Title: Cdk2 (Cyclin-dependent kinase 2), Mus musculus [P97377]

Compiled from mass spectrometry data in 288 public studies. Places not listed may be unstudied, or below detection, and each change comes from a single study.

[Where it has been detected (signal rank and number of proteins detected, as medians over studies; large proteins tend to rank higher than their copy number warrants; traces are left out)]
  neocortex | no. 540 of 5100 (1 study)
  lung tumor | no. 600 of 5500 (1 study)
  MEF cells | no. 800 of 5100 (1 study)
  B16 cells | no. 840 of 5600 (1 study)
  blood progenitor cells | no. 1000 of 8300 (1 study)
  B16-F10 cells | no. 1000 of 7400 (1 study)
  BMA3.1A7 cells | no. 940 of 5500 (1 study)
  bone marrow pro/pre-B cells | no. 830 of 4200 (1 study)
  anterior presomitic mesoderm | no. 1100 of 7500 (1 study)
  thymus | no. 1200 of 7800 (3 studies, 1100 to 1600)
  lineage-negative bone marrow cells | no. 830 of 4000 (1 study)
  bone marrow | no. 1100 of 6200 (3 studies, 760 to 1900)
  spermatocytes | no. 1200 of 7000 (1 study)
  somites | no. 1200 of 7500 (1 study)
  bone marrow neutrophils | no. 920 of 4000 (3 studies, 780 to 1100)
  lung neutrophils | no. 920 of 4000 (2 studies, 440 to 1400)
  posterior presomitic mesoderm | no. 1300 of 7400 (1 study)
  hematopoietic progenitor cells | no. 1300 of 6600 (1 study)
  MutuDC cells | no. 1300 of 6400 (1 study)
  spermatogonia | no. 1400 of 7300 (1 study)
  gastruloids | no. 1200 of 5000 (1 study)
  embryonic stem cells | no. 1200 of 4900 (26 studies, middle half 890 to 1600)
  cytotoxic T cells | no. 1400 of 6600 (5 studies, 1000 to 2800)
  embryo head | no. 1500 of 7400 (1 study)
  embryonic cerebral cortex | no. 1400 of 6200 (2 studies, 1300 to 1600)
  neural progenitor cells | no. 1200 of 4600 (2 studies, 930 to 1500)
  T-cell blasts | no. 1200 of 4100 (1 study)
  immortalized bone marrow-derived macrophages | no. 1200 of 4400 (5 studies, 830 to 2400)
  lung adenocarcinoma cells | no. 1400 of 5500 (1 study)
  pre-B cells | no. 1000 of 3100 (1 study)
  γδT17 cells | no. 1500 of 6100 (1 study)
  leukemia stem cells | no. 1500 of 6100 (2 studies, 1100 to 1800)
  Hoxb8-derived neutrophils | no. 1200 of 3900 (1 study)
  muscle stem cells | no. 1600 of 6900 (1 study)
  J774A.1 cells | no. 1500 of 5900 (1 study)
  head | no. 1500 of 5800 (1 study)
  Hoxb8 progenitor cells | no. 1400 of 4800 (1 study)
  blood myeloid cells | no. 1600 of 6000 (1 study)
  activated B cells | no. 1800 of 7800 (2 studies)
  pluripotent stem cells | no. 1700 of 7000 (1 study)
  embryonic fibroblasts | no. 1600 of 6400 (20 studies, middle half 1100 to 2000)
  primary myoblasts | no. 1600 of 6000 (1 study)
  spinal cord neural stem cells | no. 1500 of 5400 (1 study)
  small cell lung cancer cells | no. 1600 of 5700 (1 study)
  CD8+ T cells | no. 1800 of 6700 (12 studies, middle half 1200 to 2200)
  MH22a cells | no. 1800 of 6300 (1 study)
  neuroblastoma tumor | no. 2100 of 8200 (2 studies, 1200 to 2900)
  mast cells | no. 1900 of 6600 (1 study)
  C2C12 cells | no. 1800 of 6100 (2 studies, 1500 to 2100)
  reticulocytes | no. 1000 of 2000 (1 study)
  RAW264.7 cells | no. 1700 of 5300 (3 studies, 1300 to 2000)
  AML cells | no. 1800 of 5600 (1 study)
  neural stem cells | no. 1500 of 4000 (3 studies, 660 to 1800)
  bone marrow-derived dendritic cells | no. 1200 of 2600 (1 study)
  Th2 cells | no. 2000 of 7200 (2 studies, 1400 to 2700)
  bone marrow monocytes | no. 1600 of 4100 (1 study)
  bone marrow-derived dendritic cells (Mus musculus with Murine coronavirus) | no. 1200 of 2600 (1 study)
  bone marrow-derived macrophages | no. 1900 of 6200 (8 studies, middle half 1700 to 2300)
  embryo | no. 1900 of 5400 (2 studies, 1800 to 1900)
  immortalized macrophages | no. 1800 of 4900 (1 study)
  bEnd.3 cells | no. 1900 of 5300 (2 studies, 1400 to 2400)
  round spermatids | no. 2000 of 6100 (2 studies, 1500 to 2500)
  C2C12 myoblasts | no. 1100 of 1700 (1 study)
  cardiac outflow tract | no. 2000 of 6200 (1 study)
  hepatoma cells | no. 2400 of 8600 (1 study)
  ML-1 cells | no. 2200 of 7000 (1 study)
  testis | no. 2000 of 5900 (7 studies, 880 to 3500)
  preosteoclasts | no. 2000 of 5600 (1 study)
  RAW264.7 cells (Mus musculus with Streptococcus suis) | no. 1400 of 2800 (1 study)
  BV-2 cells | no. 2100 of 6200 (3 studies, 1400 to 2400)
  colon | no. 2500 of 8800 (3 studies, 1900 to 4400)
  activated splenocytes | no. 1900 of 5000 (1 study)
  CGR8 cells | no. 2100 of 6000 (1 study)
  B cells | no. 2200 of 6800 (2 studies, 1700 to 2800)
  pancreatic cancer organoids | no. 2000 of 5100 (1 study)
  Pfa1 cells | no. 1700 of 4100 (1 study)
  spinal cord stem cell cultures | no. 2400 of 7700 (1 study)
  MII oocytes | no. 2000 of 5200 (2 studies, 1900 to 2100)
  spleen | no. 2300 of 7000 (10 studies, middle half 1700 to 3100)
  CLU177 cells | no. 1800 of 4100 (1 study)
  GT1-7 cells | no. 1700 of 3700 (1 study)
  blastocyst | no. 1900 of 4400 (3 studies, 1800 to 2700)
  fetal liver HSPCs | no. 1700 of 3800 (1 study)
  Hepa 1-6 cells | no. 2200 of 6100 (2 studies, 1800 to 2700)
  femur | no. 2300 of 6200 (1 study)
  late 1-cell embryo | no. 2100 of 5200 (2 studies, 1600 to 2600)
  bone marrow inflammatory monocytes | no. 2400 of 6700 (1 study)
  preCFU-E bone marrow progenitors | no. 2000 of 4400 (1 study)
  Hoxb8-derived macrophages | no. 2100 of 5100 (2 studies, 1500 to 2800)
  tail tendon | no. 1400 of 2300 (1 study)
  late 2-cell embryo | no. 2200 of 5200 (2 studies, 1600 to 2800)
  colon (Mus musculus with Citrobacter rodentium) | no. 2100 of 4700 (1 study)
  T cells | no. 2400 of 6100 (3 studies, 1900 to 2400)
  mIMCD-3 cells | no. 2200 of 5100 (2 studies, 1200 to 3200)
  spleen B cells | no. 2400 of 5900 (2 studies, 2300 to 2400)
  C2C12 myotubes | no. 1900 of 3700 (2 studies, 1100 to 2600)
  calvaria | no. 2100 of 4600 (1 study)
  MPC3 cells | no. 1600 of 2500 (1 study)
  Ba/F3 cells | no. 2300 of 5300 (2 studies)
  pelvis | no. 2500 of 6100 (1 study)
  preMegE bone marrow progenitors | no. 2100 of 4200 (1 study)
  CD4+ T cells | no. 2600 of 6600 (6 studies, 1100 to 4400)
  muscle satellite cells | no. 1700 of 2700 (1 study)
  LLC cells | no. 2400 of 5500 (1 study)
  NCU10K cells | no. 2000 of 3600 (1 study)
  intestinal organoids | no. 2400 of 5300 (2 studies, 2200 to 2600)
  NIH-3T3 cells | no. 2600 of 6200 (4 studies, 1400 to 4200)
  fibroblasts | no. 2600 of 6400 (2 studies, 1400 to 3800)
  forearm bone | no. 2700 of 6400 (1 study)
  pancreatic epithelial cells | no. 2500 of 5400 (1 study)
  LM3 cells | no. 2600 of 5800 (1 study)
  Neuro-2a cells | no. 2900 of 7200 (2 studies, 1600 to 4200)
  Th17 cells | no. 2300 of 4600 (2 studies, 1500 to 3100)
  E0771 cells | no. 2700 of 6000 (1 study)
  retinal progenitor cells | no. 2400 of 4700 (1 study)
  IMG microglial cells | no. 3100 of 7700 (2 studies, 2700 to 3400)
  ovary | no. 2900 of 6900 (2 studies, 2200 to 3700)
  Y1 cells | no. 2100 of 3400 (1 study)
  spinal cord macrophages | no. 3200 of 8400 (1 study)
  colon epithelial cells | no. 2800 of 6200 (2 studies, 2300 to 3300)
  activated CD4+ T cells | no. 2400 of 4400 (1 study)
  heart | no. 2600 of 4900 (3 studies, 2500 to 4000)
  naive CD4+ T cells | no. 2500 of 4200 (2 studies, 2000 to 3000)
  iKras PDAC cells | no. 2800 of 5100 (1 study)
  lymph node T cells | no. 3200 of 7000 (1 study)
  tenocytes | no. 3100 of 6200 (1 study)
  pancreatic cancer cells | no. 3300 of 7100 (1 study)
  blood basophils | no. 2400 of 3700 (1 study)
  NSC-34 cells | no. 3200 of 6300 (1 study)
  lung fibroblasts | no. 3400 of 7100 (1 study)
  N9 microglia | no. 3200 of 6300 (1 study)
  gastric epithelial cells | no. 2700 of 4400 (1 study)
  splenic red pulp macrophages | no. 3300 of 6400 (1 study)
  pericytes | no. 2900 of 5000 (1 study)
  small intestine | no. 3300 of 6000 (2 studies, 3100 to 3500)
  marginal zone B cells | no. 3000 of 4900 (1 study)
  splenic marginal zone B cells | no. 3000 of 4900 (1 study)
  MIN6 cells | no. 3900 of 8300 (1 study)
  kidney medullary cells | no. 2800 of 4200 (1 study)
  paw skin | no. 3600 of 6900 (2 studies, 3600 to 3700)
  small intestine epithelium | no. 3000 of 4900 (1 study)
  large intestine | no. 3700 of 7300 (1 study)
  cultured microglia | no. 3700 of 7000 (1 study)
  liver | no. 3600 of 6500 (19 studies, middle half 2500 to 4200)
  calvarial osteoblasts | no. 3100 of 4800 (1 study)
  microglia | no. 3200 of 4900 (2 studies, 1700 to 4700)
  lung | no. 4000 of 7700 (6 studies, 1000 to 5500)
  peritoneal macrophages | no. 3800 of 6800 (1 study)
  stomach | no. 4100 of 7700 (2 studies, 3500 to 4700)
  gonadal white adipocytes | no. 4200 of 7600 (1 study)
  gonadal adipose tissue | no. 3900 of 6400 (1 study)
  brown adipose tissue | no. 4000 of 6600 (2 studies, 2800 to 5200)
  subcutaneous white adipose tissue | no. 4000 of 6100 (1 study)
  ileum | no. 4000 of 6100 (1 study)
  proximal colon | no. 4000 of 5900 (1 study)
  liver sinusoidal endothelial cells | no. 4300 of 6500 (1 study)
  distal colon | no. 4200 of 6000 (1 study)
  visceral adipose tissue | no. 5300 of 8700 (1 study)
  subcutaneous adipose tissue | no. 5300 of 8700 (1 study)
  podocytes | no. 5000 of 7400 (1 study)
  kidney glomerulus | no. 5500 of 8800 (1 study)
  intestinal epithelial cells | no. 5000 of 7300 (1 study)
  pancreas | no. 5300 of 7900 (1 study)
  glomeruli | no. 6500 of 9700 (1 study)

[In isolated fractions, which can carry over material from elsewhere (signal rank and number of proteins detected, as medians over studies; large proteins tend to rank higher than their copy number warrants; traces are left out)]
  induced regulatory T cells, cell surface | no. 260 of 2400 (1 study)
  pachytene/diplotene/diakinesis spermatocytes, chromatin | no. 340 of 2000 (1 study)
  RAW264.7 cells, phagosomes | no. 410 of 2800 (1 study)
  B16-F10 cells, protein aggregates | no. 320 of 1400 (1 study)
  B16-F10 cells, extracellular vesicles | no. 370 of 1300 (1 study)
  bone marrow, cytoplasm | no. 930 of 7300 (1 study)
  brown adipose tissue, mitochondria | no. 780 of 4300 (1 study)
  embryonic stem cells, nucleus | no. 1000 of 5400 (2 studies, 910 to 1100)
  hepatic stellate cells, cytosol | no. 810 of 3100 (1 study)
  C2C12 cells, cytoplasm | no. 1300 of 6900 (1 study)
  bone marrow neutrophils, neutrophil extracellular traps | no. 1000 of 4600 (1 study)
  embryonic stem cells, nuclear extract | no. 970 of 3800 (1 study)
  embryonic stem cells, chromatin | no. 1700 of 6100 (2 studies, 960 to 2400)
  pluripotent stem cells, chromatin | no. 1700 of 5600 (1 study)
  bone marrow, membranes | no. 2400 of 8500 (1 study)

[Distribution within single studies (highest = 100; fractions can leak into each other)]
  thymus 100, spleen 11
  blastocyst 100, MII oocytes 66, 4-cell embryo 51, 8-cell embryo 50, down to late 2-cell embryo 40
  BV-2 cells 100, cultured microglia 20, microglia 15
  bone marrow 100, spleen 60, small intestine 23, lung 18, down to liver 11
  fractions of 4T1 cells: small extracellular vesicles 100, blebbisomes 69, large extracellular vesicles 54, motile vesicles 18, down to 2800 g pellet 16

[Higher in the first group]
  LPS + IL-4 stimulation vs naive — primary B cells from mouse lymph nodes, activated in culture — 2.3x (n=3)
  anti-CD40 + IL-4 (40 h) vs naive — B cells purified from lymph nodes of adult C57BL/6 mice — 2.3x (n=3)
  anti-IgM (40 h) vs naive — B cells purified from lymph nodes of adult C57BL/6 mice — 2.8x (n=3)
  anti-IgM + anti-CD40 (40 h) vs naive — B cells purified from lymph nodes of adult C57BL/6 mice — 2.8x (n=3)
  anti-IgM + anti-CD40 + IL-4 (40 h) vs naive — B cells purified from lymph nodes of adult C57BL/6 mice — 3x (n=3)
  anti-IgM + IL-4 (40 h) vs naive — B cells purified from lymph nodes of adult C57BL/6 mice — 3x (n=3)
  CD3/CD28 stimulation for 48 h vs not stimulated, Foxk1 knockout — CD8+ T cells from wild-type mice — 3.4x (n=4)
  day 3 vs day 0 of reprogramming, CYLD-deficient — mouse embryonic fibroblasts and early iPSC colonies during reprogramming with Yamanaka factors — 1.7x (n=3)
  2i + LIF medium vs serum + LIF medium — chromatin purified by SPACE from 46C mouse embryonic stem cells — 1.6x (n=2)
  advanced NASH (fibrotic) vs normal — liver of mice — 1.6x (n=8)
  IFN-γ activation vs resting — phagosomes isolated from RAW264.7 mouse macrophages — 2.3x (n=3)
  Maea conditional knockout vs wild type — sorted blood reticulocytes of mice — 1.8x (n=3)
  Ube2h conditional knockout vs wild type — sorted blood reticulocytes of mice — 2.1x (n=3)
  Ube2h conditional knockout (Vav1-Cre) vs wild type — sorted blood reticulocytes of mice — 2.1x (n=3)
  Maea conditional knockout (Vav1-Cre) vs wild type — sorted blood reticulocytes of mice — 3.2x (n=2)
  spared nerve injury vs sham surgery, 14 days after — sciatic nerve of 4-week-old male mice — 1.6x (n=6)
  early diplotene vs late pachytene spermatocytes — sorted male germ cells from mouse testis — 1.6x (n=3)

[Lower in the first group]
  rapamycin vs no rapamycin, both with anti-IgM + anti-CD40 + IL-4 — primary B cells from mouse lymph nodes, activated in culture — 1.6x (n=3)
  MYCi361 vs untreated, both activated — primary B cells from mouse lymph nodes — 1.5x (n=3)
  midostaurin (100 nM, 24 h) vs untreated — subcellular fractions of mouse Ba/F3 cells expressing FLT3-ITD in the juxtamembrane domain — 3x (n=3)
  ZNG1 mutant vs wild type, both with Beng50 — cultured mouse cells with mutant ZNG1 vs cultured mouse cells with wild-type ZNG1 — 2x (n=4)
  CYLD-deficient vs wild-type, day 3 of reprogramming — mouse embryonic fibroblasts and early iPSC colonies during reprogramming with Yamanaka factors — 1.5x (n=3)
  Lonp1 siRNA knockdown (48 h) vs non-targeting siRNA — immortalized mouse embryonic fibroblasts — 1.6x (n=3)
  Clpp knockout plus Lonp1 knockdown vs control — immortalized mouse embryonic fibroblasts — 1.6x (n=3)
  differentiated enterocyte-like state (Wnt inhibition with IWP-2) vs crypt-like state (Wnt stimulation with CHIR99021) — mini-gut organoids grown from mouse Lgr5+ intestinal stem cells in Matrigel — 2.5x (n=3)
  differentiated (Wnt inhibition, IWP-2) vs crypt-like (Wnt stimulation, CHIR99021) — mini-gut organoids grown in Matrigel from mouse Lgr5+ intestinal stem cells — 2.5x (n=3)
  4 weeks vs 1 week of age — kidney of C57BL/6J mice — 3.3x (n=10)
  poly(I:C) (10 µg/ml, 24 h) vs untrained — macrophages differentiated in culture from mouse Hoxb8 progenitors with M-CSF — 1.6x (n=4)
  IL-4 and IL-33 vs untreated — cultured primary mouse mast cells — 2x (n=4)
  IgE, IL-4 and IL-33 vs untreated — cultured primary mouse mast cells — 1.6x (n=4)
  E15.5 vs E14 — neocortex lysate of CD-1 mice — 2.6x (n=3)
  round spermatids vs late diplotene spermatocytes — sorted male germ cells from mouse testis — 2.6x (n=3)
  14-week-old vs 4-week-old females — sciatic nerve of C57BL/6J mice — 1.7x (n=3)
  4 weeks vs 1 week of age — spleen of C57BL/6J mice — 1.7x (n=10)

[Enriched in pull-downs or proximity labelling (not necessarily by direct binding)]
  APEX2-CDK3 proximity labeling vs control AAV — biotin-phenol proximity-labeled streptavidin pull-downs from AAV-infected primary mouse cortical neurons — 5.3x (n=3)

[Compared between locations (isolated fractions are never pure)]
  MoVes vs small EVs — extracellular vesicles from mouse 4T1 breast cancer cells — 4.8x lower (n=3)
  MoVes vs large EVs — extracellular vesicles from mouse 4T1 breast cancer cells — 3.4x lower (n=3)
  nucleus vs whole cell input — mouse neural stem cells — 1.5x lower (n=4)
  nucleus vs cytosol — mouse neural stem cells — 2x lower (n=4)
  exosomes vs parental cell lysate — Mus musculus T-cell blasts — 3x lower (n=3)
  thymus vs spleen — Mus musculus — 7.6x higher (n=3)

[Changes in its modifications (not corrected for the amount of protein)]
  T14 phosphorylation (P97377): etoposide (0.5 µM, 4 h) vs untreated — mouse embryonic stem cells grown in SILAC medium — 1.7x higher (n=2)